APZ42_017611 – Lamina-associated polypeptide, Daphnia magna [A0A0P5T845]

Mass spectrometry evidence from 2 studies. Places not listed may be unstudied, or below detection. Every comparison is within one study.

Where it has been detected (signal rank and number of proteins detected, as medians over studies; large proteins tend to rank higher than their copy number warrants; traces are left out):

- whole body — #1600 of 4400 (1 study)
- gut — #1700 of 5000 (1 study)
- whole organism — #1200 of 2300 (1 study)